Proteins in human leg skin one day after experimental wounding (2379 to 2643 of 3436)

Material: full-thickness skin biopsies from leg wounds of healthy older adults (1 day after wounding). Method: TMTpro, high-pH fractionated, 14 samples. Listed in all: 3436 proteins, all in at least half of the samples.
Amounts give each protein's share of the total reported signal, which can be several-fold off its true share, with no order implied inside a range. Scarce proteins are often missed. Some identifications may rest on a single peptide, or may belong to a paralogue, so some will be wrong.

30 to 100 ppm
{"gene": "ABI1", "protein_id": "Q8IZP0", "protein": "Abl interactor 1"}
{"gene": "ACY1", "protein_id": "Q03154", "protein": "Aminoacylase-1"}
{"gene": "ADSL", "protein_id": "P30566", "protein": "Adenylosuccinate lyase"}
{"gene": "AP3D1", "protein_id": "O14617", "protein": "AP-3 complex subunit delta-1"}
{"gene": "ARHGAP4", "protein_id": "P98171", "protein": "Rho GTPase-activating protein 4"}
{"gene": "ATP6V0D1", "protein_id": "P61421", "protein": "V-type proton ATPase subunit d 1"}
{"gene": "BAX", "protein_id": "Q07812", "protein": "Apoptosis regulator BAX"}
{"gene": "BLOC1S2", "protein_id": "Q6QNY1", "protein": "Biogenesis of lysosome-related organelles complex 1 subunit 2"}
{"gene": "BTD", "protein_id": "P43251", "protein": "Biotinidase"}
{"gene": "CHMP1B", "protein_id": "Q7LBR1", "protein": "Charged multivesicular body protein 1b"}
{"gene": "CHMP2B", "protein_id": "Q9UQN3", "protein": "Charged multivesicular body protein 2b"}
{"gene": "COL5A3", "protein_id": "P25940", "protein": "Collagen alpha-3(V) chain"}
{"gene": "CPA4", "protein_id": "Q9UI42", "protein": "Carboxypeptidase A4"}
{"gene": "DDX19A", "protein_id": "Q9NUU7", "protein": "ATP-dependent RNA helicase DDX19A"}
{"gene": "DDX46", "protein_id": "Q7L014", "protein": "Probable ATP-dependent RNA helicase DDX46"}
{"gene": "DTNBP1", "protein_id": "Q96EV8", "protein": "Dysbindin"}
{"gene": "EPS8L2", "protein_id": "Q9H6S3", "protein": "Epidermal growth factor receptor kinase substrate 8-like protein 2"}
{"gene": "ERGIC1", "protein_id": "Q969X5", "protein": "Endoplasmic reticulum-Golgi intermediate compartment protein 1"}
{"gene": "ESYT2", "protein_id": "A0FGR8", "protein": "Extended synaptotagmin-2"}
{"gene": "ETFDH", "protein_id": "Q16134", "protein": "Electron transfer flavoprotein-ubiquinone oxidoreductase, mitochondrial"}
{"gene": "FAM136A", "protein_id": "Q96C01", "protein": "Protein FAM136A"}
{"gene": "FNBP1", "protein_id": "Q96RU3", "protein": "Formin-binding protein 1"}
{"gene": "GALNS", "protein_id": "P34059", "protein": "N-acetylgalactosamine-6-sulfatase"}
{"gene": "GAN", "protein_id": "Q9H2C0", "protein": "Gigaxonin"}
{"gene": "GCLM", "protein_id": "P48507", "protein": "Glutamate--cysteine ligase regulatory subunit"}
{"gene": "GNB4", "protein_id": "Q9HAV0", "protein": "Guanine nucleotide-binding protein subunit beta-4"}
{"gene": "GPS1", "protein_id": "Q13098", "protein": "COP9 signalosome complex subunit 1"}
{"gene": "HCK", "protein_id": "P08631", "protein": "Tyrosine-protein kinase HCK"}
{"gene": "HSPB7", "protein_id": "Q9UBY9", "protein": "Heat shock protein beta-7"}
{"gene": "HTATSF1", "protein_id": "O43719", "protein": "17S U2 SnRNP complex component HTATSF1"}
{"gene": "HYPK", "protein_id": "Q9NX55", "protein": "Huntingtin-interacting protein K"}
{"gene": "ICAM2", "protein_id": "P13598", "protein": "Intercellular adhesion molecule 2"}
{"gene": "IGFBP5", "protein_id": "P24593", "protein": "Insulin-like growth factor-binding protein 5"}
{"gene": "IGHV1-2", "protein_id": "P23083", "protein": "Immunoglobulin heavy variable 1-2"}
{"gene": "IGHV3-35", "protein_id": "A0A0C4DH35", "protein": "Probable non-functional immunoglobulin heavy variable 3-35"}
{"gene": "IGLL1", "protein_id": "P15814", "protein": "Immunoglobulin lambda-like polypeptide 1"}
{"gene": "IL36G", "protein_id": "Q9NZH8", "protein": "Interleukin-36 gamma"}
{"gene": "INPP1", "protein_id": "P49441", "protein": "Inositol polyphosphate 1-phosphatase"}
{"gene": "IRGQ", "protein_id": "Q8WZA9", "protein": "Immunity-related GTPase family Q protein"}
{"gene": "KPNA6", "protein_id": "O60684", "protein": "Importin subunit alpha-7"}
{"gene": "LAMB3", "protein_id": "Q13751", "protein": "Laminin subunit beta-3"}
{"gene": "MAP2K1", "protein_id": "Q02750", "protein": "Dual specificity mitogen-activated protein kinase kinase 1"}
{"gene": "ME2", "protein_id": "P23368", "protein": "NAD-dependent malic enzyme, mitochondrial"}
{"gene": "METAP1", "protein_id": "P53582", "protein": "Methionine aminopeptidase 1"}
{"gene": "MYADM", "protein_id": "Q96S97", "protein": "Myeloid-associated differentiation marker"}
{"gene": "NEBL", "protein_id": "O76041", "protein": "Nebulette"}
{"gene": "NIPBL", "protein_id": "Q6KC79", "protein": "Nipped-B-like protein"}
{"gene": "NOTCH2", "protein_id": "Q04721", "protein": "Neurogenic locus notch homolog protein 2"}
{"gene": "NRDC", "protein_id": "O43847", "protein": "Nardilysin"}
{"gene": "PARP4", "protein_id": "Q9UKK3", "protein": "Protein mono-ADP-ribosyltransferase PARP4"}
{"gene": "PGLYRP1", "protein_id": "O75594", "protein": "Peptidoglycan recognition protein 1"}
{"gene": "PRPH", "protein_id": "P41219", "protein": "Peripherin"}
{"gene": "PTGES", "protein_id": "O14684", "protein": "Prostaglandin E synthase"}
{"gene": "PTN", "protein_id": "P21246", "protein": "Pleiotrophin"}
{"gene": "PXDN", "protein_id": "Q92626", "protein": "Peroxidasin homolog"}
{"gene": "PZP", "protein_id": "P20742", "protein": "Pregnancy zone protein"}
{"gene": "QSOX1", "protein_id": "O00391", "protein": "Sulfhydryl oxidase 1"}
{"gene": "RAB32", "protein_id": "Q13637", "protein": "Ras-related protein Rab-32"}
{"gene": "RABEP2", "protein_id": "Q9H5N1", "protein": "Rab GTPase-binding effector protein 2"}
{"gene": "RAP2B", "protein_id": "P61225", "protein": "Ras-related protein Rap-2b"}
{"gene": "RBMXL1", "protein_id": "Q96E39", "protein": "RNA binding motif protein, X-linked-like-1"}
{"gene": "RHOC", "protein_id": "P08134", "protein": "Rho-related GTP-binding protein RhoC"}
{"gene": "RPS23", "protein_id": "P62266", "protein": "Small ribosomal subunit protein uS12"}
{"gene": "SART1", "protein_id": "O43290", "protein": "U4/U6.U5 tri-snRNP-associated protein 1"}
{"gene": "SEC16A", "protein_id": "O15027", "protein": "Protein transport protein Sec16A"}
{"gene": "SF3B6", "protein_id": "Q9Y3B4", "protein": "Splicing factor 3B subunit 6"}
{"gene": "SPARCL1", "protein_id": "Q14515", "protein": "SPARC-like protein 1"}
{"gene": "SPEF2", "protein_id": "Q9C093", "protein": "Sperm flagellar protein 2"}
{"gene": "SRPRB", "protein_id": "Q9Y5M8", "protein": "Signal recognition particle receptor subunit beta"}
{"gene": "STAB1", "protein_id": "Q9NY15", "protein": "Stabilin-1"}
{"gene": "STEAP4", "protein_id": "Q687X5", "protein": "Metalloreductase STEAP4"}
{"gene": "TFRC", "protein_id": "P02786", "protein": "Transferrin receptor protein 1"}
{"gene": "TNS2", "protein_id": "Q63HR2", "protein": "Tensin-2"}
{"gene": "UFC1", "protein_id": "Q9Y3C8", "protein": "Ubiquitin-fold modifier-conjugating enzyme 1"}
{"gene": "VPS13C", "protein_id": "Q709C8", "protein": "Intermembrane lipid transfer protein VPS13C"}
{"gene": "VTA1", "protein_id": "Q9NP79", "protein": "Vacuolar protein sorting-associated protein VTA1 homolog"}
{"gene": "XPO7", "protein_id": "Q9UIA9", "protein": "Exportin-7"}
{"gene": "YKT6", "protein_id": "O15498", "protein": "Synaptobrevin homolog YKT6"}

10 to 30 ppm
{"gene": "AAMP", "accession": "Q13685", "protein_name": "Angio-associated migratory cell protein"}
{"gene": "ACSL4", "accession": "O60488", "protein_name": "Long-chain-fatty-acid--CoA ligase 4"}
{"gene": "ACYP1", "accession": "P07311", "protein_name": "Acylphosphatase-1"}
{"gene": "ADISSP", "accession": "Q9GZN8", "protein_name": "Adipose-secreted signaling protein"}
{"gene": "AGFG1", "accession": "P52594", "protein_name": "Arf-GAP domain and FG repeat-containing protein 1"}
{"gene": "AIMP2", "accession": "Q13155", "protein_name": "Aminoacyl tRNA synthase complex-interacting multifunctional protein 2"}
{"gene": "ALDH1L2", "accession": "Q3SY69", "protein_name": "Mitochondrial 10-formyltetrahydrofolate dehydrogenase"}
{"gene": "ANGPTL2", "accession": "Q9UKU9", "protein_name": "Angiopoietin-related protein 2"}
{"gene": "ANP32E", "accession": "Q9BTT0", "protein_name": "Acidic leucine-rich nuclear phosphoprotein 32 family member E"}
{"gene": "AP3B1", "accession": "O00203", "protein_name": "AP-3 complex subunit beta-1"}
{"gene": "APP", "accession": "P05067", "protein_name": "Amyloid-beta precursor protein"}
{"gene": "AQP5", "accession": "P55064", "protein_name": "Aquaporin-5"}
{"gene": "ARFGAP2", "accession": "Q8N6H7", "protein_name": "ADP-ribosylation factor GTPase-activating protein 2"}
{"gene": "ARHGAP18", "accession": "Q8N392", "protein_name": "Rho GTPase-activating protein 18"}
{"gene": "ATP6V0C", "accession": "P27449", "protein_name": "V-type proton ATPase 16 kDa proteolipid subunit c"}
{"gene": "BOP1", "accession": "Q14137", "protein_name": "Ribosome biogenesis protein BOP1"}
{"gene": "BRCC3", "accession": "P46736", "protein_name": "Lys-63-specific deubiquitinase BRCC36"}
{"gene": "C6orf132", "accession": "Q5T0Z8", "protein_name": "Uncharacterized protein C6orf132"}
{"gene": "C9orf40", "accession": "Q8IXQ3", "protein_name": "Uncharacterized protein C9orf40"}
{"gene": "CASK", "accession": "O14936", "protein_name": "Peripheral plasma membrane protein CASK"}
{"gene": "CASP3", "accession": "P42574", "protein_name": "Caspase-3"}
{"gene": "CCDC25", "accession": "Q86WR0", "protein_name": "Coiled-coil domain-containing protein 25"}
{"gene": "CCDC80", "accession": "Q76M96", "protein_name": "Coiled-coil domain-containing protein 80"}
{"gene": "CCN1", "accession": "O00622", "protein_name": "CCN family member 1"}
{"gene": "CD209", "accession": "Q9NNX6", "protein_name": "CD209 antigen"}
{"gene": "CD2BP2", "accession": "O95400", "protein_name": "CD2 antigen cytoplasmic tail-binding protein 2"}
{"gene": "CENPV", "accession": "Q7Z7K6", "protein_name": "Centromere protein V"}
{"gene": "CEP170", "accession": "Q5SW79", "protein_name": "Centrosomal protein of 170 kDa"}
{"gene": "CHI3L2", "accession": "Q15782", "protein_name": "Chitinase-3-like protein 2"}
{"gene": "CHIT1", "accession": "Q13231", "protein_name": "Chitotriosidase-1"}
{"gene": "CIAO1", "accession": "O76071", "protein_name": "Probable cytosolic iron-sulfur protein assembly protein CIAO1"}
{"gene": "CISD1", "accession": "Q9NZ45", "protein_name": "CDGSH iron-sulfur domain-containing protein 1"}
{"gene": "CMBL", "accession": "Q96DG6", "protein_name": "Carboxymethylenebutenolidase homolog"}
{"gene": "COMMD8", "accession": "Q9NX08", "protein_name": "COMM domain-containing protein 8"}
{"gene": "CPM", "accession": "P14384", "protein_name": "Carboxypeptidase M"}
{"gene": "CRPPA", "accession": "A4D126", "protein_name": "D-ribitol-5-phosphate cytidylyltransferase"}
{"gene": "CSNK2A1", "accession": "P68400", "protein_name": "Casein kinase II subunit alpha"}
{"gene": "CST7", "accession": "O76096", "protein_name": "Cystatin-F"}
{"gene": "CTSV", "accession": "O60911", "protein_name": "Cathepsin L2"}
{"gene": "CTTNBP2NL", "accession": "Q9P2B4", "protein_name": "CTTNBP2 N-terminal-like protein"}
{"gene": "CYB5R2", "accession": "Q6BCY4", "protein_name": "NADH-cytochrome b5 reductase 2"}
{"gene": "CYBA", "accession": "P13498", "protein_name": "Cytochrome b-245 light chain"}
{"gene": "DACH2", "accession": "Q96NX9", "protein_name": "Dachshund homolog 2"}
{"gene": "DCTN4", "accession": "Q9UJW0", "protein_name": "Dynactin subunit 4"}
{"gene": "DDX21", "accession": "Q9NR30", "protein_name": "Nucleolar RNA helicase 2"}
{"gene": "DDX23", "accession": "Q9BUQ8", "protein_name": "Probable ATP-dependent RNA helicase DDX23"}
{"gene": "DDX42", "accession": "Q86XP3", "protein_name": "ATP-dependent RNA helicase DDX42"}
{"gene": "DGLUCY", "accession": "Q7Z3D6", "protein_name": "D-glutamate cyclase, mitochondrial"}
{"gene": "DHRS1", "accession": "Q96LJ7", "protein_name": "Dehydrogenase/reductase SDR family member 1"}
{"gene": "DIP2B", "accession": "Q9P265", "protein_name": "Disco-interacting protein 2 homolog B"}
{"gene": "DMTN", "accession": "Q08495", "protein_name": "Dematin"}
{"gene": "DRAP1", "accession": "Q14919", "protein_name": "Dr1-associated corepressor"}
{"gene": "DRG1", "accession": "Q9Y295", "protein_name": "Developmentally-regulated GTP-binding protein 1"}
{"gene": "DTYMK", "accession": "P23919", "protein_name": "Thymidylate kinase"}
{"gene": "ECHDC3", "accession": "Q96DC8", "protein_name": "Enoyl-CoA hydratase domain-containing protein 3, mitochondrial"}
{"gene": "ELFN1", "accession": "P0C7U0", "protein_name": "Protein ELFN1"}
{"gene": "ELMO1", "accession": "Q92556", "protein_name": "Engulfment and cell motility protein 1"}
{"gene": "ENY2", "accession": "Q9NPA8", "protein_name": "Transcription and mRNA export factor ENY2"}
{"gene": "ERLEC1", "accession": "Q96DZ1", "protein_name": "Endoplasmic reticulum lectin 1"}
{"gene": "EVL", "accession": "Q9UI08", "protein_name": "Ena/VASP-like protein"}
{"gene": "EXOC3", "accession": "O60645", "protein_name": "Exocyst complex component 3"}
{"gene": "F9", "accession": "P00740", "protein_name": "Coagulation factor IX"}
{"gene": "FAF2", "accession": "Q96CS3", "protein_name": "FAS-associated factor 2"}
{"gene": "FARP1", "accession": "Q9Y4F1", "protein_name": "FERM, ARHGEF and pleckstrin domain-containing protein 1"}
{"gene": "FCN1", "accession": "O00602", "protein_name": "Ficolin-1"}
{"gene": "FDXR", "accession": "P22570", "protein_name": "NADPH:adrenodoxin oxidoreductase, mitochondrial"}
{"gene": "FMNL1", "accession": "O95466", "protein_name": "Formin-like protein 1"}
{"gene": "GABARAPL2", "accession": "P60520", "protein_name": "Gamma-aminobutyric acid receptor-associated protein-like 2"}
{"gene": "GAPVD1", "accession": "Q14C86", "protein_name": "GTPase-activating protein and VPS9 domain-containing protein 1"}
{"gene": "GCHFR", "accession": "P30047", "protein_name": "GTP cyclohydrolase 1 feedback regulatory protein"}
{"gene": "GMPPA", "accession": "Q96IJ6", "protein_name": "Mannose-1-phosphate guanylyltransferase regulatory subunit alpha"}
{"gene": "GNA13", "accession": "Q14344", "protein_name": "Guanine nucleotide-binding protein subunit alpha-13"}
{"gene": "GNAI1", "accession": "P63096", "protein_name": "Guanine nucleotide-binding protein G(i) subunit alpha-1"}
{"gene": "HAL", "accession": "P42357", "protein_name": "Histidine ammonia-lyase"}
{"gene": "HIP1", "accession": "O00291", "protein_name": "Huntingtin-interacting protein 1"}
{"gene": "HLA-DPA1", "accession": "P20036", "protein_name": "HLA class II histocompatibility antigen, DP alpha 1 chain"}
{"gene": "HPGD", "accession": "P15428", "protein_name": "15-hydroxyprostaglandin dehydrogenase [NAD(+)]"}
{"gene": "HYI", "accession": "Q5T013", "protein_name": "Putative hydroxypyruvate isomerase"}
{"gene": "IGBP1", "accession": "P78318", "protein_name": "Immunoglobulin-binding protein 1"}
{"gene": "IGHD", "accession": "P01880", "protein_name": "Immunoglobulin heavy constant delta"}
{"gene": "IGHV1-24", "accession": "A0A0C4DH33", "protein_name": "Immunoglobulin heavy variable 1-24"}
{"gene": "IGHV2-70D", "accession": "A0A0C4DH43", "protein_name": "Immunoglobulin heavy variable 2-70D"}
{"gene": "IGHV3-13", "accession": "P01766", "protein_name": "Immunoglobulin heavy variable 3-13"}
{"gene": "IGHV5-10-1", "accession": "A0A0J9YXX1", "protein_name": "Immunoglobulin heavy variable 5-10-1"}
{"gene": "IGKV1-17", "accession": "P01599", "protein_name": "Immunoglobulin kappa variable 1-17"}
{"gene": "IGLV5-39", "accession": "A0A0G2JS06", "protein_name": "Immunoglobulin lambda variable 5-39"}
{"gene": "IPO4", "accession": "Q8TEX9", "protein_name": "Importin-4"}
{"gene": "IPO9", "accession": "Q96P70", "protein_name": "Importin-9"}
{"gene": "ISOC1", "accession": "Q96CN7", "protein_name": "Isochorismatase domain-containing protein 1"}
{"gene": "ITGA7", "accession": "Q13683", "protein_name": "Integrin alpha-7"}
{"gene": "IVD", "accession": "P26440", "protein_name": "Isovaleryl-CoA dehydrogenase, mitochondrial"}
{"gene": "KGD4", "accession": "P82909", "protein_name": "Alpha-ketoglutarate dehydrogenase component 4"}
{"gene": "KRT6B", "accession": "P04259", "protein_name": "Keratin, type II cytoskeletal 6B"}
{"gene": "KYAT3", "accession": "Q6YP21", "protein_name": "Kynurenine--oxoglutarate transaminase 3"}
{"gene": "LACTB2", "accession": "Q53H82", "protein_name": "Endoribonuclease LACTB2"}
{"gene": "LNPEP", "accession": "Q9UIQ6", "protein_name": "Leucyl-cystinyl aminopeptidase"}
{"gene": "LRRC63", "accession": "Q05C16", "protein_name": "Leucine-rich repeat-containing protein 63"}
{"gene": "LSM2", "accession": "Q9Y333", "protein_name": "U6 snRNA-associated Sm-like protein LSm2"}
{"gene": "LSM6", "accession": "P62312", "protein_name": "U6 snRNA-associated Sm-like protein LSm6"}
{"gene": "LSS", "accession": "P48449", "protein_name": "Lanosterol synthase"}
{"gene": "LZIC", "accession": "Q8WZA0", "protein_name": "Protein LZIC"}
{"gene": "MEMO1", "accession": "Q9Y316", "protein_name": "Protein MEMO1"}
{"gene": "METTL16", "accession": "Q86W50", "protein_name": "RNA N(6)-adenosine-methyltransferase METTL16"}
{"gene": "MICALL1", "accession": "Q8N3F8", "protein_name": "MICAL-like protein 1"}
{"gene": "MIX23", "accession": "Q4VC31", "protein_name": "Protein MIX23"}
{"gene": "MOGS", "accession": "Q13724", "protein_name": "Mannosyl-oligosaccharide glucosidase"}
{"gene": "MRE11", "accession": "P49959", "protein_name": "Double-strand break repair protein MRE11"}
{"gene": "MRTO4", "accession": "Q9UKD2", "protein_name": "mRNA turnover protein 4 homolog"}
{"gene": "MX1", "accession": "P20591", "protein_name": "Interferon-induced GTP-binding protein Mx1"}
{"gene": "MX2", "accession": "P20592", "protein_name": "Interferon-induced GTP-binding protein Mx2"}
{"gene": "MYG1", "accession": "Q9HB07", "protein_name": "MYG1 exonuclease"}
{"gene": "MYO1F", "accession": "O00160", "protein_name": "Unconventional myosin-If"}
{"gene": "MYO5A", "accession": "Q9Y4I1", "protein_name": "Unconventional myosin-Va"}
{"gene": "NADK2", "accession": "Q4G0N4", "protein_name": "NAD kinase 2, mitochondrial"}
{"gene": "NCF4", "accession": "Q15080", "protein_name": "Neutrophil cytosol factor 4"}
{"gene": "NDRG3", "accession": "Q9UGV2", "protein_name": "Protein NDRG3"}
{"gene": "NDUFA6", "accession": "P56556", "protein_name": "NADH dehydrogenase [ubiquinone] 1 alpha subcomplex subunit 6"}
{"gene": "NDUFS2", "accession": "O75306", "protein_name": "NADH dehydrogenase [ubiquinone] iron-sulfur protein 2, mitochondrial"}
{"gene": "NELFE", "accession": "P18615", "protein_name": "Negative elongation factor E"}
{"gene": "NFU1", "accession": "Q9UMS0", "protein_name": "NFU1 iron-sulfur cluster scaffold homolog, mitochondrial"}
{"gene": "NLN", "accession": "Q9BYT8", "protein_name": "Neurolysin, mitochondrial"}
{"gene": "NNT", "accession": "Q13423", "protein_name": "NAD(P) transhydrogenase, mitochondrial"}
{"gene": "NUDCD2", "accession": "Q8WVJ2", "protein_name": "NudC domain-containing protein 2"}
{"gene": "NUP155", "accession": "O75694", "protein_name": "Nuclear pore complex protein Nup155"}
{"gene": "OTULIN", "accession": "Q96BN8", "protein_name": "Ubiquitin thioesterase otulin"}
{"gene": "PAK1", "accession": "Q13153", "protein_name": "Serine/threonine-protein kinase PAK 1"}
{"gene": "PBXIP1", "accession": "Q96AQ6", "protein_name": "Pre-B-cell leukemia transcription factor-interacting protein 1"}
{"gene": "PDPR", "accession": "Q8NCN5", "protein_name": "Pyruvate dehydrogenase phosphatase regulatory subunit, mitochondrial"}
{"gene": "PDS5B", "accession": "Q9NTI5", "protein_name": "Sister chromatid cohesion protein PDS5 homolog B"}
{"gene": "PFN2", "accession": "P35080", "protein_name": "Profilin-2"}
{"gene": "PGRMC2", "accession": "O15173", "protein_name": "Membrane-associated progesterone receptor component 2"}
{"gene": "PLCB3", "accession": "Q01970", "protein_name": "1-phosphatidylinositol 4,5-bisphosphate phosphodiesterase beta-3"}
{"gene": "PLOD3", "accession": "O60568", "protein_name": "Multifunctional procollagen lysine hydroxylase and glycosyltransferase LH3"}
{"gene": "PMM2", "accession": "O15305", "protein_name": "Phosphomannomutase 2"}
{"gene": "PMPCA", "accession": "Q10713", "protein_name": "Mitochondrial-processing peptidase subunit alpha"}
{"gene": "POTEJ", "accession": "P0CG39", "protein_name": "POTE ankyrin domain family member J"}
{"gene": "PPIG", "accession": "Q13427", "protein_name": "Peptidyl-prolyl cis-trans isomerase G"}
{"gene": "PPP1R14A", "accession": "Q96A00", "protein_name": "Protein phosphatase 1 regulatory subunit 14A"}
{"gene": "PRDM2", "accession": "Q13029", "protein_name": "PR domain zinc finger protein 2"}
{"gene": "PRKG1", "accession": "Q13976", "protein_name": "cGMP-dependent protein kinase 1"}
{"gene": "PROCR", "accession": "Q9UNN8", "protein_name": "Endothelial protein C receptor"}
{"gene": "PSAPL1", "accession": "Q6NUJ1", "protein_name": "Proactivator polypeptide-like 1"}
{"gene": "PSME3", "accession": "P61289", "protein_name": "Proteasome activator complex subunit 3"}
{"gene": "PTGIS", "accession": "Q16647", "protein_name": "Prostacyclin synthase"}
{"gene": "PTPN1", "accession": "P18031", "protein_name": "Tyrosine-protein phosphatase non-receptor type 1"}
{"gene": "PYHIN1", "accession": "Q6K0P9", "protein_name": "Pyrin and HIN domain-containing protein 1"}
{"gene": "QDPR", "accession": "P09417", "protein_name": "Dihydropteridine reductase"}
{"gene": "RAB27A", "accession": "P51159", "protein_name": "Ras-related protein Rab-27A"}
{"gene": "RABL6", "accession": "Q3YEC7", "protein_name": "Rab-like protein 6"}
{"gene": "RAP1GDS1", "accession": "P52306", "protein_name": "Rap1 GTPase-GDP dissociation stimulator 1"}
{"gene": "RNF213", "accession": "Q63HN8", "protein_name": "E3 ubiquitin-protein ligase RNF213"}
{"gene": "RRAS2", "accession": "P62070", "protein_name": "Ras-related protein R-Ras2"}
{"gene": "RTN1", "accession": "Q16799", "protein_name": "Reticulon-1"}
{"gene": "SAFB2", "accession": "Q14151", "protein_name": "Scaffold attachment factor B2"}
{"gene": "SAR1B", "accession": "Q9Y6B6", "protein_name": "Small COPII coat GTPase SAR1B"}
{"gene": "SARG", "accession": "Q9BW04", "protein_name": "Specifically androgen-regulated gene protein"}
{"gene": "SCCPDH", "accession": "Q8NBX0", "protein_name": "Saccharopine dehydrogenase-like oxidoreductase"}
{"gene": "SELENOM", "accession": "Q8WWX9", "protein_name": "Selenoprotein M"}
{"gene": "SERPINB13", "accession": "Q9UIV8", "protein_name": "Serpin B13"}
{"gene": "SFXN3", "accession": "Q9BWM7", "protein_name": "Sideroflexin-3"}
{"gene": "SGCE", "accession": "O43556", "protein_name": "Epsilon-sarcoglycan"}
{"gene": "SH3BP1", "accession": "Q9Y3L3", "protein_name": "SH3 domain-binding protein 1"}
{"gene": "SMAP2", "accession": "Q8WU79", "protein_name": "Stromal membrane-associated protein 2"}
{"gene": "SQSTM1", "accession": "Q13501", "protein_name": "Sequestosome-1"}
{"gene": "SREK1", "accession": "Q8WXA9", "protein_name": "Splicing regulatory glutamine/lysine-rich protein 1"}
{"gene": "STK10", "accession": "O94804", "protein_name": "Serine/threonine-protein kinase 10"}
{"gene": "STX5", "accession": "Q13190", "protein_name": "Syntaxin-5"}
{"gene": "SULT2B1", "accession": "O00204", "protein_name": "Sulfotransferase 2B1"}
{"gene": "SYK", "accession": "P43405", "protein_name": "Tyrosine-protein kinase SYK"}
{"gene": "TACO1", "accession": "Q9BSH4", "protein_name": "Translational activator of cytochrome c oxidase 1"}
{"gene": "TBC1D9B", "accession": "Q66K14", "protein_name": "TBC1 domain family member 9B"}
{"gene": "THY1", "accession": "P04216", "protein_name": "Thy-1 membrane glycoprotein"}
{"gene": "TIMM50", "accession": "Q3ZCQ8", "protein_name": "Mitochondrial import inner membrane translocase subunit TIM50"}
{"gene": "TNFAIP2", "accession": "Q03169", "protein_name": "Tumor necrosis factor alpha-induced protein 2"}
{"gene": "TRIOBP", "accession": "Q9H2D6", "protein_name": "TRIO and F-actin-binding protein"}
{"gene": "TSPAN8", "accession": "P19075", "protein_name": "Tetraspanin-8"}
{"gene": "TXNDC11", "accession": "Q6PKC3", "protein_name": "Thioredoxin domain-containing protein 11"}
{"gene": "UBE2K", "accession": "P61086", "protein_name": "Ubiquitin-conjugating enzyme E2 K"}
{"gene": "UMPS", "accession": "P11172", "protein_name": "Uridine 5'-monophosphate synthase"}
{"gene": "VPS25", "accession": "Q9BRG1", "protein_name": "Vacuolar protein-sorting-associated protein 25"}
{"gene": "VPS26B", "accession": "Q4G0F5", "protein_name": "Vacuolar protein sorting-associated protein 26B"}
{"gene": "VSNL1", "accession": "P62760", "protein_name": "Visinin-like protein 1"}
{"gene": "WASHC2C", "accession": "Q9Y4E1", "protein_name": "WASH complex subunit 2C"}
{"gene": "WBP2", "accession": "Q969T9", "protein_name": "WW domain-binding protein 2"}
{"gene": "WDR91", "accession": "A4D1P6", "protein_name": "WD repeat-containing protein 91"}
{"gene": "ZC2HC1A", "accession": "Q96GY0", "protein_name": "Zinc finger C2HC domain-containing protein 1A"}
{"gene": "ZC3H4", "accession": "Q9UPT8", "protein_name": "Zinc finger CCCH domain-containing protein 4"}